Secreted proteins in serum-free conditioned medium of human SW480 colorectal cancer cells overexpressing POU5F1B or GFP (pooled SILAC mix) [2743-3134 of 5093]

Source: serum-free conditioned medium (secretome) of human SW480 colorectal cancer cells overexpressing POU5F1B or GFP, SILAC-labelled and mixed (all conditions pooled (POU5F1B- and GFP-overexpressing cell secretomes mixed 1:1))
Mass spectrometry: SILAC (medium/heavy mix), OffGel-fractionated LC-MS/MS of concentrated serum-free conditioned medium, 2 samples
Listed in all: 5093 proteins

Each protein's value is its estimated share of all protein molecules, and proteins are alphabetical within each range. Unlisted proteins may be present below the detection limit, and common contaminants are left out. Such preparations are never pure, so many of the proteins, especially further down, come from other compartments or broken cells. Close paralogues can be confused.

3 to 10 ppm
AACS [Q86V21]  usual location: cytoplasm and cytosol
AARSD1 [Q9BTE6]  usual location: cytoplasm
ABI3BP [Q7Z7G0]  usual location: secreted
ABL1 [P00519]  usual location: cytoplasm and cytoskeleton
ABRAXAS2 [Q15018]  usual location: cytoplasm and nucleus
ACAA1 [P09110]  usual location: peroxisome
ACADM [P11310]  usual location: mitochondrion
ACTR1B [P42025]  usual location: cytoplasm and cytoskeleton
ADAM15 [Q13444]  usual location: endomembrane system and cell junction
ADSS1 [Q8N142]  usual location: cytoplasm
AGO3 [Q9H9G7]  usual location: cytoplasm and p-body
AHCTF1 [Q8WYP5]  usual location: cytoplasm and nucleus
AK6 [Q9Y3D8]  usual location: cytoplasm and nucleus
ALDH7A1 [P49419]  usual location: cytoplasm and cytosol
ARFGAP2 [Q8N6H7]  usual location: cytoplasm and Golgi
ARPIN [Q7Z6K5]  usual location: cell projection and lamellipodium
ATG16L1 [Q676U5]  usual location: cytoplasm and preautophagosomal structure membrane
ATP6V1G1 [O75348]  usual location: apical cell membrane
B3GNT3 [Q9Y2A9]  usual location: Golgi
BABAM2 [Q9NXR7]  usual location: cytoplasm and nucleus
BCL2L13 [Q9BXK5]  usual location: mitochondrion and nucleus
BMS1 [Q14692]  usual location: nucleus and nucleolus
BRCC3 [P46736]  usual location: nucleus and cytoplasm
BRD8 [Q9H0E9]  usual location: nucleus
C9orf78 [Q9NZ63]  usual location: nucleus and chromosome
CBLL1 [Q75N03]  usual location: nucleus and nucleoplasm
CCDC186 [Q7Z3E2]
CCDC59 [Q9P031]  usual location: nucleus
CCDC9B [Q6ZUT6]
CDC73 [Q6P1J9]  usual location: nucleus
CDCA3 [Q99618]  usual location: cytoplasm and cytosol
CHFR [Q96EP1]  usual location: nucleus and pml body
CKMT1A [P12532]  usual location: mitochondrion
CLDND1 [Q9NY35]  usual location: cell junction and tight junction
CNPY3 [Q9BT09]  usual location: endoplasmic reticulum
COL5A1 [P20908]  usual location: secreted and extracellular space
COPS7B [Q9H9Q2]  usual location: cytoplasm and nucleus
CPA4 [Q9UI42]  usual location: secreted
CSNK1A1/CSNK1A1L [P48729]  usual location: cytoplasm and cytoskeleton
CST2 [P09228]  usual location: secreted
CTNNA2 [P26232]  usual location: cell membrane and cytoplasm
CTNND1 [O60716]  usual location: cell junction and adherens junction
CUEDC2 [Q9H467]  usual location: cytoplasm and nucleus
DAP [P51397]
DCTN3 [O75935]  usual location: cytoplasm and cytoskeleton
DCTN4 [Q9UJW0]  usual location: cytoplasm and cytoskeleton
DDX42 [Q86XP3]  usual location: cytoplasm and nucleus
DHFR [P00374]  usual location: mitochondrion and cytoplasm
DIS3 [Q9Y2L1]  usual location: cytoplasm and nucleus
DLG3 [Q92796]
DNAJC3 [Q13217]  usual location: endoplasmic reticulum
DNMT1 [P26358]  usual location: nucleus
DPEP1 [P16444]  usual location: apical cell membrane and cell projection
DPH7 [Q9BTV6]
DYNC1LI1 [Q9Y6G9]  usual location: cytoplasm and chromosome
DYNC1LI2 [O43237]  usual location: cytoplasm and cytoskeleton
EIF2B2 [P49770]  usual location: cytoplasm and cytosol
EIF2B5 [Q13144]  usual location: cytoplasm and cytosol
EIF5A2 [Q9GZV4]  usual location: cytoplasm and nucleus
EMG1 [Q92979]  usual location: nucleus and nucleolus
ENAH [Q8N8S7]  usual location: cytoplasm and cytoskeleton
EPN1 [Q9Y6I3]  usual location: cytoplasm and cell membrane
ERBB3 [P21860]  usual location: cell membrane and secreted
ESAM [Q96AP7]  usual location: cell junction and adherens junction
ESPN [B1AK53]  usual location: cytoplasm and cytoskeleton
FAM20C [Q8IXL6]  usual location: Golgi and secreted
FANCI [Q9NVI1]  usual location: nucleus and cytoplasm
FCGRT [P55899]  usual location: cell membrane and endosome membrane
FERMT2 [Q96AC1]  usual location: cytoplasm and cell cortex
FIP1L1 [Q6UN15]  usual location: nucleus
FLNC [Q14315]  usual location: cytoplasm and membrane
FLOT2 [Q14254]  usual location: cell membrane and membrane
FSTL1 [Q12841]  usual location: secreted
GABPA [Q06546]  usual location: nucleus
GAK [O14976]  usual location: cytoplasm and perinuclear region
GATD1 [Q8NB37]  usual location: secreted and early endosome
GGPS1 [O95749]  usual location: cytoplasm and perinuclear region
GMPPA [Q96IJ6]  usual location: cytoplasm
GNAS [P63092]  usual location: cell membrane
GORASP2 [Q9H8Y8]  usual location: Golgi and endoplasmic reticulum
GPHN [Q9NQX3]  usual location: postsynaptic cell membrane and cell membrane
GPKOW [Q92917]  usual location: nucleus
GTF2F1 [P35269]  usual location: nucleus
H1-10 [Q92522]  usual location: nucleus and chromosome
HDAC1 [Q13547]  usual location: nucleus
HNRNPH2 [P55795]  usual location: nucleus and nucleoplasm
HNRNPLL [Q8WVV9]
HPDL [Q96IR7]  usual location: mitochondrion
HYI [Q5T013]
IGSF3 [O75054]  usual location: membrane
IL36RN [Q9UBH0]  usual location: cytoplasm and secreted
IQGAP2 [Q13576]
IRF3 [Q14653]  usual location: cytoplasm and nucleus
KDM2A [Q9Y2K7]  usual location: nucleus and nucleoplasm
KIF22 [Q14807]  usual location: nucleus and cytoplasm
KIN [O60870]  usual location: nucleus and cytoplasm
LAGE3 [Q14657]  usual location: cytoplasm and nucleus
LAMP3 [Q9UQV4]  usual location: cell surface and lysosome
LAMTOR1 [Q6IAA8]  usual location: lysosome and late endosome membrane
LIMA1 [Q9UHB6]  usual location: cytoplasm and cell junction
LRP11 [Q86VZ4]  usual location: membrane
MANSC1 [Q9H8J5]  usual location: membrane
MAP2K2 [P36507]  usual location: cytoplasm and membrane
MAVS [Q7Z434]  usual location: mitochondrion and peroxisome
MLYCD [O95822]  usual location: cytoplasm and mitochondrion
MYEF2 [Q9P2K5]  usual location: nucleus
NAAA [Q02083]  usual location: lysosome and membrane
NCAPD2 [Q15021]  usual location: nucleus and cytoplasm
NCAPG [Q9BPX3]  usual location: nucleus and cytoplasm
NCKAP1 [Q9Y2A7]  usual location: cell membrane and cell projection
NDRG3 [Q9UGV2]
NECTIN3 [Q9NQS3]  usual location: cell membrane and postsynaptic cell membrane
NF1 [P21359]  usual location: nucleus and nucleolus
NF2 [P35240]  usual location: cell projection and filopodium membrane
NFYB [P25208]  usual location: nucleus
NMI [Q13287]  usual location: cytoplasm and nucleus
NUBP1 [P53384]  usual location: cytoplasm and nucleus
NUDCD3 [Q8IVD9]
NUDT4 [Q9NZJ9]  usual location: cytoplasm
NUMB [P49757]  usual location: cell membrane and endosome membrane
OLFML3 [Q9NRN5]  usual location: secreted
OPA1 [O60313]  usual location: mitochondrion
OSBP [P22059]  usual location: cytoplasm and cytosol
OXSM [Q9NWU1]  usual location: mitochondrion
PAK4 [O96013]  usual location: cytoplasm
PALM [O75781]  usual location: cell membrane and cell projection
PAPSS1 [O43252]
PCYT2 [Q99447]
PDLIM2 [Q96JY6]  usual location: cytoplasm and nucleus
PGAP6 [Q9HCN3]  usual location: cell membrane and lysosome
PHB1 [P35232]  usual location: mitochondrion and nucleus
PHF14 [O94880]  usual location: nucleus and chromosome
PHYKPL [Q8IUZ5]  usual location: mitochondrion
PIBF1 [Q8WXW3]  usual location: cytoplasm and cytoskeleton
PIGR [P01833]  usual location: cell membrane and secreted
PNO1 [Q9NRX1]  usual location: nucleus and nucleolus
PODXL [O00592]  usual location: apical cell membrane and cell projection
POLR2C [P19387]  usual location: nucleus
PPDPF [Q9H3Y8]
PPP1R8 [Q12972]  usual location: nucleus and cytoplasm
PPP2R3A [Q06190]
PPP6R1 [Q9UPN7]  usual location: cytoplasm
PQBP1 [O60828]  usual location: nucleus and cytoplasmic granule
PRKCI [P41743]  usual location: cytoplasm and membrane
PRMT3 [O60678]  usual location: cytoplasm and cytosol
PRPF8 [Q6P2Q9]  usual location: nucleus
PRPS1 [P60891]
PRPSAP1 [Q14558]
PXK [Q7Z7A4]  usual location: cytoplasm and cell membrane
QPCTL [Q9NXS2]  usual location: Golgi
RAB23 [Q9ULC3]  usual location: cell membrane and cytoplasm
RABGEF1 [Q9UJ41]  usual location: cytoplasm and early endosome
RBM10 [P98175]  usual location: nucleus
RBM14 [Q96PK6]  usual location: nucleus and nucleolus
RBM22 [Q9NW64]  usual location: nucleus and cytoplasm
RBM28 [Q9NW13]  usual location: nucleus and nucleolus
RBMXL1 [Q96E39]  usual location: nucleus
RGMB [Q6NW40]  usual location: cell membrane and membrane raft
RNASEH2B [Q5TBB1]  usual location: nucleus
RPP30 [P78346]  usual location: nucleus and nucleolus
SDC1 [P18827]  usual location: membrane and secreted
SEC63 [Q9UGP8]  usual location: endoplasmic reticulum
SGSH [P51688]  usual location: lysosome
SHTN1 [A0MZ66]  usual location: perikaryon and cell projection
SLK [Q9H2G2]  usual location: cytoplasm
SMARCC1 [Q92922]  usual location: nucleus and cytoplasm
SMARCE1 [Q969G3]  usual location: nucleus
SNAP29 [O95721]  usual location: cytoplasm and Golgi
SPEN [Q96T58]  usual location: nucleus
SPPL2A [Q8TCT8]  usual location: late endosome membrane and lysosome
SRP72 [O76094]  usual location: cytoplasm and endoplasmic reticulum
ST6GAL1 [P15907]  usual location: Golgi and secreted
STAM2 [O75886]  usual location: cytoplasm and early endosome membrane
STRN4 [Q9NRL3]  usual location: cytoplasm
TAGLN [Q01995]  usual location: cytoplasm
TFEB [P19484]  usual location: nucleus and cytoplasm
TIMM9 [Q9Y5J7]  usual location: mitochondrion
TIPIN [Q9BVW5]  usual location: cytoplasm and nucleus
TM9SF1 [O15321]  usual location: lysosome and cytoplasmic vesicle
TM9SF3 [Q9HD45]  usual location: membrane
TNFRSF6B [O95407]  usual location: secreted
TP53RK [Q96S44]  usual location: cytoplasm and nucleus
TRIM25 [Q14258]  usual location: cytoplasm and stress granule
TSEN15 [A0A2R8YEM0]
UNC119B [A6NIH7]  usual location: cell projection and cilium
VRK1 [Q99986]  usual location: nucleus and cytoplasm
WASHC2A [Q641Q2]  usual location: early endosome membrane and cell membrane
WBP11 [Q9Y2W2]  usual location: nucleus and cytoplasm
WDHD1 [O75717]  usual location: nucleus and nucleoplasm
WDR44 [Q5JSH3]  usual location: cytoplasm and cytosol
WDR6 [Q9NNW5]  usual location: cytoplasm
WDR74 [Q6RFH5]  usual location: nucleus and nucleolus
XRCC4 [Q13426]  usual location: nucleus and chromosome
YARS1 [P54577]  usual location: cytoplasm and nucleus
YES1 [P07947]  usual location: cell membrane and cytoplasm
YLPM1 [P49750]  usual location: nucleus
YME1L1 [Q96TA2]  usual location: mitochondrion
ZC3H15 [Q8WU90]  usual location: cytoplasm and nucleus
ZFAND1 [Q8TCF1]  usual location: cytoplasm and stress granule
ZNF326 [Q5BKZ1]  usual location: nucleus

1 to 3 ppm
ABLIM1 [O14639]  usual location: cytoplasm and cytoskeleton
ACAN [P16112]  usual location: secreted and extracellular space
ACAT1 [P24752]  usual location: mitochondrion
ACOX1 [Q15067]  usual location: peroxisome
ADGRF1 [Q5T601]  usual location: cell membrane and secreted
AGMAT [Q9BSE5]  usual location: mitochondrion
AKT1 [P31749]  usual location: cytoplasm and nucleus
AP3M1 [Q9Y2T2]  usual location: Golgi and cytoplasmic vesicle membrane
ARGLU1 [Q9NWB6]  usual location: nucleus and chromosome
ARHGEF7 [Q14155]  usual location: cell junction and focal adhesion
B3GNT5 [Q9BYG0]  usual location: Golgi
BLM [P54132]  usual location: nucleus
BPHL [Q86WA6]  usual location: mitochondrion
BST2 [Q10589]  usual location: Golgi and cell membrane
BUD13 [Q9BRD0]  usual location: nucleus
BUD31 [P41223]  usual location: nucleus
C11orf68 [Q9H3H3]
C1GALT1C1 [Q96EU7]  usual location: membrane
C2orf49 [Q9BVC5]  usual location: nucleus
C9orf85 [Q96MD7]
CA13 [Q8N1Q1]
CARM1 [Q86X55]  usual location: nucleus and cytoplasm
CASP7 [P55210]  usual location: cytoplasm and cytosol
CASTOR2 [A6NHX0]  usual location: cytoplasm and cytosol
CCBE1 [Q6UXH8]  usual location: secreted
CDC42SE2 [Q9NRR3]  usual location: cytoplasm and cytoskeleton
CDK13 [Q14004]  usual location: nucleus
CEACAM21 [Q3KPI0]  usual location: membrane
CEBPZ [Q03701]  usual location: nucleus
CEP350 [Q5VT06]  usual location: cytoplasm and cytoskeleton
CHCHD6 [Q9BRQ6]  usual location: mitochondrion
CHST10 [O43529]  usual location: Golgi
COASY [Q13057]  usual location: cytoplasm and mitochondrion
COL11A1 [P12107]  usual location: secreted and extracellular space
CRYL1 [Q9Y2S2]  usual location: cytoplasm
CTNNBL1 [Q8WYA6]  usual location: nucleus and cytoplasm
CWF19L1 [Q69YN2]
DGUOK [Q16854]  usual location: mitochondrion
DLGAP4 [Q9Y2H0]  usual location: membrane
DNAJC7 [Q99615]  usual location: cytoplasm and nucleus
DNM1L [O00429]  usual location: cytoplasm and cytosol
EDA [Q92838]  usual location: cell membrane and secreted
EPB41 [P11171]  usual location: cytoplasm and cytoskeleton
EPHB3 [P54753]  usual location: cell membrane and cell projection
EPM2AIP1 [Q7L775]  usual location: endoplasmic reticulum
EXOSC10 [Q01780]  usual location: cytoplasm and nucleus
EXOSC5 [Q9NQT4]  usual location: nucleus and nucleolus
FAM120A [Q9NZB2]  usual location: cytoplasm and cell membrane
FAM200C [Q8IZ13]
FBXO22 [Q8NEZ5]  usual location: cytoplasm and nucleus
FKBP7 [Q9Y680]  usual location: endoplasmic reticulum
FNBP1L [Q5T0N5]  usual location: cytoplasm and cytoskeleton
FOXM1 [Q08050]  usual location: nucleus
FRZB [Q92765]  usual location: secreted
FXR2 [P51116]  usual location: cytoplasm and cytoplasmic ribonucleoprotein granule
FZD2/FZD7 [Q14332]  usual location: membrane and cell membrane
GNA13 [Q14344]  usual location: cell membrane and melanosome
GNG11 [P61952]  usual location: cell membrane
GNPTG [Q9UJJ9]  usual location: secreted and Golgi
GOLM2 [Q6P4E1]  usual location: membrane
GPRIN1 [Q7Z2K8]  usual location: cell membrane and cell projection
GRAMD4 [Q6IC98]  usual location: mitochondrion and endoplasmic reticulum
GTF2E1 [P29083]  usual location: nucleus
HAPLN3 [Q96S86]  usual location: secreted and extracellular space
HGD [Q93099]
HIF1AN [Q9NWT6]  usual location: nucleus and cytoplasm
HOMER1 [Q86YM7]  usual location: cytoplasm and postsynaptic density
HSPA14 [Q0VDF9]  usual location: cytoplasm and cytosol
HYAL1 [Q12794]  usual location: secreted and lysosome
IDH3A [P50213]  usual location: mitochondrion
IFT27 [Q9BW83]  usual location: cell projection and cilium
IL13RA1 [P78552]  usual location: membrane
IL36G [Q9NZH8]  usual location: cytoplasm and secreted
ILK [Q13418]  usual location: cell junction and focal adhesion
INCENP [Q9NQS7]  usual location: nucleus and chromosome
IRF2BP2 [Q7Z5L9]  usual location: cytoplasm and nucleus
JMJD8 [Q96S16]  usual location: endoplasmic reticulum and cytoplasm
KCMF1 [Q9P0J7]  usual location: cytoplasm and late endosome
KCTD5 [Q9NXV2]  usual location: cytoplasm and cytosol
KIAA1143 [Q96AT1]
KIAA1958 [Q8N8K9]
KNOP1 [Q1ED39]  usual location: nucleus and nucleolus
LAMTOR2 [Q9Y2Q5]  usual location: late endosome membrane and lysosome
LEO1 [Q8WVC0]  usual location: nucleus
LMO7 [Q8WWI1]
LRRC37A2 [A6NM11]  usual location: membrane
LRRFIP2 [Q9Y608]
LRSAM1 [Q6UWE0]  usual location: cytoplasm
LYN [P07948]  usual location: cell membrane and nucleus
MAGI1 [Q96QZ7]  usual location: cell junction and tight junction
MAN2C1 [Q9NTJ4]  usual location: cytoplasm
MANEA [Q5SRI9]  usual location: Golgi
MAP4K4 [O95819]  usual location: cytoplasm
MAP7D2 [Q96T17]  usual location: cytoplasm and cytoskeleton
MAPK12 [P53778]  usual location: cytoplasm and nucleus
MAPKAPK3 [Q16644]  usual location: nucleus and cytoplasm
METAP1 [P53582]  usual location: cytoplasm
MISP [Q8IVT2]  usual location: cell junction and focal adhesion
MMP11 [P24347]  usual location: secreted and extracellular space
MOGS [Q13724]  usual location: endoplasmic reticulum
MPHOSPH9 [Q99550]  usual location: cytoplasm and cytoskeleton
MRGBP [Q9NV56]  usual location: nucleus
MSH6 [P52701]  usual location: nucleus and chromosome
MSX2 [P35548]  usual location: nucleus
MTREX [P42285]  usual location: nucleus and nucleoplasm
NDE1 [Q9NXR1]  usual location: cytoplasm and cytoskeleton
NEDD4L [Q96PU5]  usual location: cytoplasm and Golgi
NOL10 [Q9BSC4]  usual location: nucleus and nucleolus
NOP14 [P78316]  usual location: nucleus and nucleolus
NPC1 [O15118]  usual location: late endosome membrane and lysosome
NUP50 [Q9UKX7]  usual location: nucleus and nuclear pore complex
OGN [P20774]  usual location: secreted and extracellular space
OS9 [Q13438]  usual location: endoplasmic reticulum
PARD6B [Q9BYG5]  usual location: cytoplasm and cell membrane
PCSK6 [P29122]  usual location: secreted and endoplasmic reticulum
PCYOX1 [Q9UHG3]  usual location: lysosome
PET100 [P0DJ07]  usual location: membrane and mitochondrion
PGM2L1 [Q6PCE3]  usual location: cytoplasm and cytosol
PICALM [Q13492]  usual location: cell membrane and membrane
PLAA [Q9Y263]  usual location: nucleus and cytoplasm
PLAU [P00749]  usual location: secreted
PLBD1 [Q6P4A8]  usual location: lysosome
PMPCB [O75439]  usual location: mitochondrion
PNN [Q9H307]  usual location: nucleus and cell junction
POFUT2 [Q9Y2G5]  usual location: endoplasmic reticulum and Golgi
POLA2 [Q14181]  usual location: nucleus
PPFIA3 [O75145]  usual location: cytoplasm and cytoplasmic vesicle
PPM1F [P49593]
PPP1R18 [Q6NYC8]  usual location: cytoplasm and cytoskeleton
PPP1R35 [Q8TAP8]  usual location: cytoplasm and cytoskeleton
PPP2R5D [Q14738]  usual location: cytoplasm and nucleus
PPP4R3B [Q5MIZ7]  usual location: cytoplasm and cytoskeleton
PRRC2A [P48634]  usual location: cytoplasm and nucleus
PSME3IP1 [Q9GZU8]  usual location: nucleus
PTPN6 [P29350]  usual location: cytoplasm and nucleus
RAC2 [P15153]  usual location: cytoplasm
RBBP6 [Q7Z6E9]  usual location: nucleus and nucleolus
RBM17 [Q96I25]  usual location: nucleus
RBM34 [P42696]  usual location: nucleus and nucleolus
RBM38 [Q9H0Z9]  usual location: cytoplasm and cytosol
RFC1 [P35251]  usual location: nucleus
RFNG [Q9Y644]  usual location: Golgi
RGS10 [O43665]  usual location: cytoplasm and cytosol
RHOG [P84095]  usual location: cell membrane
RIOX2 [Q8IUF8]  usual location: nucleus and nucleolus
RNF2 [Q99496]  usual location: nucleus and cytoplasm
RNF20 [Q5VTR2]  usual location: nucleus
RWDD2A [Q9UIY3]
SAMHD1 [Q9Y3Z3]  usual location: nucleus and chromosome
SDAD1 [Q9NVU7]  usual location: nucleus and nucleolus
SEC22B [O75396]  usual location: endoplasmic reticulum and Golgi
SETD3 [Q86TU7]  usual location: cytoplasm and nucleus
SHFL [Q9NUL5]  usual location: cytoplasm and nucleus
SMPDL3A [Q92484]  usual location: secreted
SMURF2 [Q9HAU4]  usual location: nucleus and cytoplasm
SMYD2 [Q9NRG4]  usual location: cytoplasm and cytosol
SNX18 [Q96RF0]  usual location: endomembrane system and endosome membrane
SNX6 [Q9UNH7]  usual location: early endosome and early endosome membrane
SNX8 [Q9Y5X2]  usual location: early endosome membrane
STRBP [Q96SI9]  usual location: cytoplasm
STXBP2 [Q15833]
STXBP3 [O00186]  usual location: cytoplasm and cytosol
SUPT6H [Q7KZ85]  usual location: nucleus
SYK [P43405]  usual location: cell membrane and cytoplasm
TACC3 [Q9Y6A5]  usual location: cytoplasm and cytoskeleton
TATDN3 [Q17R31]  usual location: nucleus
TBC1D22A [Q8WUA7]
TBL2 [Q9Y4P3]
TCERG1 [O14776]  usual location: nucleus
TFAM [Q00059]  usual location: mitochondrion
TIMM29 [Q9BSF4]  usual location: mitochondrion
TLN2 [Q9Y4G6]  usual location: cytoplasm and cell junction
TNFRSF10B [O14763]  usual location: membrane
TOMM22 [Q9NS69]  usual location: mitochondrion
TRMT10A [Q8TBZ6]  usual location: nucleus and nucleolus
TSPYL1 [Q9H0U9]  usual location: nucleus and nucleolus
TUBG1/TUBG2 [P23258]  usual location: cytoplasm and cytoskeleton
TXNDC15 [Q96J42]  usual location: cell projection and cilium membrane
TYW5 [A2RUC4]
UBE3A [Q05086]  usual location: cytoplasm and nucleus
UBE4A [Q14139]  usual location: cytoplasm
UCHL5 [Q9Y5K5]  usual location: cytoplasm and nucleus
UNC93B1 [Q9H1C4]  usual location: endoplasmic reticulum and endosome
USP36 [Q9P275]  usual location: nucleus and nucleolus
VAMP7 [P51809]  usual location: cytoplasmic vesicle and secretory vesicle membrane
VCAM1 [P19320]  usual location: cell membrane and secreted
WDR73 [Q6P4I2]  usual location: cytoplasm and cytoskeleton
YIF1A [O95070]  usual location: endoplasmic reticulum and Golgi
ZAP70 [P43403]  usual location: cytoplasm and cell membrane
ZC3H4 [Q9UPT8]  usual location: chromosome
ZNF281 [Q9Y2X9]  usual location: nucleus
ZNF787 [Q6DD87]  usual location: nucleus